**gyp51 GTPase activating protein Gyp51 in Schizosaccharomyces pombe [Q10496]**

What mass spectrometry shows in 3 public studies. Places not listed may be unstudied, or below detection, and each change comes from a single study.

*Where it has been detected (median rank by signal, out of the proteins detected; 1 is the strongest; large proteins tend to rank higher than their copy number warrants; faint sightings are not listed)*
- cultured cells; no. 2100 of 3000 (2 studies, 1600 to 2500)

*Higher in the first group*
- phosphate-free medium for 8 h vs before starvation, in Schizosaccharomyces pombe whole-cell lysates: 1.4-fold
- phosphate-free medium for 12 h vs before starvation, in Schizosaccharomyces pombe whole-cell lysates: 1.5-fold
- phosphate-free medium for 24 h vs before starvation, in Schizosaccharomyces pombe whole-cell lysates: 1.5-fold